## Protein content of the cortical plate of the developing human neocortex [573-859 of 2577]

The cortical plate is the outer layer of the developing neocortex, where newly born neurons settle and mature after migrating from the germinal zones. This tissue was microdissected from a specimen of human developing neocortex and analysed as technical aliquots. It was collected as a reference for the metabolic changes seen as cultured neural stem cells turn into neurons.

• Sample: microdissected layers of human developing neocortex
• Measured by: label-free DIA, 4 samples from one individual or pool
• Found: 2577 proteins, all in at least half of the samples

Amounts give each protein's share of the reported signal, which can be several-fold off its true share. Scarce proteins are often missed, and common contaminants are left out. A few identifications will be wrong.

PDHB: 0.044%; TNPO1: 0.044%; PGAM1: 0.044%; FKBP4: 0.044%; HUWE1: 0.044%; SNRNP40: 0.043%; TUBA1B: 0.043%; AP2B1: 0.043%; UPF1: 0.043%; CHD4: 0.043%; COX5A: 0.043%.
RAC1: 0.043%; NBEA: 0.043%; SYNE2: 0.043%; SF3A3: 0.043%; EIF4H: 0.043%; SELENOH: 0.043%; DAZAP1: 0.043%; SUGP2: 0.043%; SCD5: 0.043%; ECH1: 0.043%; XRN2: 0.042%.
VRK1: 0.042%; PSMC3: 0.042%; BCLAF1: 0.042%; NDUFS1: 0.042%; AKR1C1: 0.042%; SHMT2: 0.042%; RPL35: 0.042%; P4HB: 0.042%; HSPB1: 0.041%; TMEM33: 0.041%; EPB41L3: 0.041%.
ACTR3: 0.041%; PPME1: 0.041%; NDRG1: 0.041%; PSMB4: 0.041%; SMU1: 0.041%; SRP9: 0.041%; RPL17: 0.041%; SAE1: 0.041%; GPD1L: 0.041%; UBTF: 0.04%; MIF: 0.04%.
NDUFS3: 0.04%; GGH: 0.04%; RPS24: 0.04%; SNU13: 0.04%; SERBP1: 0.04%; RAB14: 0.04%; PSMA3: 0.04%; ADH5: 0.04%; RTF1: 0.04%; NFIX: 0.039%; YWHAH: 0.039%.
IGF2BP3: 0.039%; CAPN1: 0.039%; EDF1: 0.039%; MAPRE1: 0.039%; RBM3: 0.039%; ALDH7A1: 0.039%; COX4I1: 0.039%; RNH1: 0.039%; MAGOH: 0.039%; SFXN3: 0.039%; HMGN2: 0.039%.
MYO5A: 0.038%; EWSR1: 0.038%; RPS12: 0.038%; IPO7: 0.038%; ANP32E: 0.038%; KARS1: 0.038%; RAB2A: 0.038%; ENO3: 0.038%; APEH: 0.038%; RCC1: 0.038%; RAB5C: 0.038%.
IMPDH2: 0.038%; MACF1: 0.038%; MAT2B: 0.038%; TP53I11: 0.038%; NACA: 0.038%; DLD: 0.037%; DCTN1: 0.037%; SEC11A: 0.037%; CAPRIN1: 0.037%; PNN: 0.037%; TMX4: 0.037%.
HBB: 0.037%; NFIA: 0.037%; SEC31A: 0.037%; BTF3L4: 0.037%; NPEPPSL1: 0.036%; HADH: 0.036%; LRPPRC: 0.036%; PRR36: 0.036%; AP2M1: 0.036%; ACAA2: 0.036%; GNAI2: 0.036%.
PRXL2A: 0.036%; LSM8: 0.036%; RBFOX3: 0.036%; RAP1A: 0.036%; PPP1CA: 0.036%; POLR2B: 0.036%; NCBP1: 0.036%; PSMB3: 0.036%; SCARB2: 0.036%; PFKL: 0.036%; EIF3L: 0.036%.
DNAJC8: 0.035%; CSNK2A3: 0.035%; DYNC1LI1: 0.035%; SMARCC2: 0.035%; RPRD1B: 0.035%; G3BP1: 0.035%; TXNDC17: 0.035%; ME2: 0.035%; NUP188: 0.035%; PCMT1: 0.035%; SNRPB2: 0.035%.
RAD23B: 0.035%; MYH10: 0.035%; PPP2R1B: 0.035%; ATP6V1B2: 0.035%; DSTN: 0.035%; GLO1: 0.035%; LRRC59: 0.034%; STAG1: 0.034%; EDC4: 0.034%; NES: 0.034%; DTD1: 0.034%.
ACTL6A: 0.034%; HK2: 0.034%; GLUD1: 0.034%; TARS1: 0.034%; CYFIP2: 0.034%; UBE2M: 0.034%; KIF5B: 0.034%; HNRNPC: 0.034%; PMVK: 0.033%; BLMH: 0.033%; VTA1: 0.033%.
CMAS: 0.033%; PPP3CA: 0.033%; PSMD13: 0.033%; ILKAP: 0.033%; EEF1A2: 0.033%; SMARCE1: 0.033%; LSM6: 0.033%; SH3GL2: 0.033%; OGA: 0.033%; ATRX: 0.033%; TFAM: 0.033%.
EIF3A: 0.033%; TMSB4X: 0.033%; DEK: 0.033%; EIF2S3: 0.033%; CUL3: 0.033%; CRKL: 0.032%; HNRNPH2: 0.032%; PGLS: 0.032%; CCDC124: 0.032%; STRBP: 0.032%; TUSC3: 0.032%.
SRP14: 0.032%; EIF4B: 0.032%; DKC1: 0.032%; GNAI1: 0.032%; NSFL1C: 0.032%; JUP: 0.032%; PABPC4: 0.032%; PTGES3: 0.032%; IK: 0.032%; HARS1: 0.032%; MTA1: 0.032%.
HSD17B4: 0.031%; PPP2CA: 0.031%; DDX46: 0.031%; ETF1: 0.031%; OXSR1: 0.031%; TUBB4A: 0.031%; LUC7L: 0.031%; H2AC21: 0.031%; ERH: 0.031%; DNM3: 0.031%; RPL38: 0.031%.
CPNE3: 0.031%; SUGT1: 0.031%; PRAF2: 0.031%; BAZ1B: 0.031%; GSTA4: 0.031%; CALB2: 0.031%; TUBA1C: 0.031%; FKBP1A: 0.03%; FARSA: 0.03%; WDR5: 0.03%; AP2A1: 0.03%.
GSK3B: 0.03%; MPST: 0.03%; FAU: 0.03%; SCRN1: 0.03%; CSNK2A1: 0.03%; CSRP2: 0.03%; CDH2: 0.03%; CELF1: 0.03%; ADD2: 0.03%; MGST3: 0.03%; POLDIP3: 0.03%.
KLC1: 0.03%; ZFR: 0.03%; MAP6: 0.03%; PRPF40A: 0.03%; PSMA5: 0.03%; RNMT: 0.03%; PSMC6: 0.03%; TPR: 0.03%; CRIP2: 0.03%; CSK: 0.03%; CPSF7: 0.03%.
CAP2: 0.03%; EIF3C: 0.03%; PSMB2: 0.03%; TOMM70: 0.03%; AP1M2: 0.03%; CAT: 0.03%; POGZ: 0.03%; EIF4G2: 0.029%; KHDRBS3: 0.029%; ATIC: 0.029%; IMMT: 0.029%.
PPP2R5D: 0.029%; TMX1: 0.029%; BLVRA: 0.029%; KIF5C: 0.029%; RDH11: 0.029%; ADAR: 0.029%; TRIM2: 0.029%; RAP2A: 0.029%; TMED9: 0.029%; DHX30: 0.029%; UBFD1: 0.029%.
GNB2: 0.029%; NAGK: 0.029%; RBPJ: 0.029%; BASP1: 0.029%; GPS1: 0.029%; AP2A2: 0.029%; LMO3: 0.029%; PGK2: 0.029%; U2SURP: 0.029%; SPTBN2: 0.029%; SNW1: 0.029%.
COPS3: 0.028%; GMPS: 0.028%; TAF15: 0.028%; GLG1: 0.028%; UBE2V2: 0.028%; GLUD2: 0.028%; HKDC1: 0.028%; YWHAQ: 0.028%; EEF1B2: 0.028%; ZBTB18: 0.028%; CSNK2B: 0.028%.
CTNNBL1: 0.028%; CKAP5: 0.028%; PSMD4: 0.028%; SRC: 0.028%; SRGAP2: 0.028%; MECP2: 0.028%; LRRC40: 0.028%; MAT2A: 0.028%; CRK: 0.027%; FAM98B: 0.027%; WDR1: 0.027%.
LUC7L3: 0.027%; CCT6B: 0.027%; CLIC1: 0.027%; SAMHD1: 0.027%; GIT1: 0.027%; EPM2AIP1: 0.027%; RAE1: 0.027%; MAP1S: 0.027%; OGT: 0.027%; PTBP1: 0.027%; CFDP1: 0.027%.
IPO9: 0.027%.